Mus musculus Fancl – E3 ubiquitin-protein ligase FANCL [Q9CR14]

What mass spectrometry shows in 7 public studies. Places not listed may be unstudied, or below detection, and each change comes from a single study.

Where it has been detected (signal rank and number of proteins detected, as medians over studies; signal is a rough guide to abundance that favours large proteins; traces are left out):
posterior presomitic mesoderm	no. 4800 of 7800 (1 study)
somites	no. 5100 of 7800 (1 study)
anterior presomitic mesoderm	no. 5100 of 7800 (1 study)

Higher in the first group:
activated vs naive, in primary B cells from mouse lymph nodes: quantified only in Activated control (n=3)
TLR9 ligand added vs none, in wild-type B cells stimulated with anti-IgM and anti-CD40, in splenic CD23+ B cells from mice, purified and stimulated in vitro: 1.5-fold (n=4)
TLR9 ligand added vs none, in Rock1 knockout B cells stimulated with anti-IgM and anti-CD40, in splenic CD23+ B cells from mice, purified and stimulated in vitro: 1.4-fold (n=4)
anti-CD40 (40 h) vs naive, in B cells purified from lymph nodes of adult C57BL/6 mice: quantified only in CD40 (n=3)
CD3/CD28 stimulation for 48 h vs not stimulated, Foxk1 knockout, in CD8+ T cells from wild-type mice: quantified only in KO 48 h (n=4)
Ndufs4 knockout vs non-targeting control, in allograft tumors of mouse melanoma cells grown in C57BL/6 mice: 1.3-fold (n=4)

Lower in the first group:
Myc knockout vs control, in splenic follicular B cells from mice, sorted and activated in culture with anti-IgM and IL-4 for 24 h: 2.7-fold (n=3)
6-AN/Cys@ZIF-8 (24 h) vs untreated, in mouse Hepa1-6 hepatoma cells: quantified only in control (n=4)
Tmed6 knockdown vs control, in mouse MIN6 pancreatic beta-cells: 2.1-fold (n=4)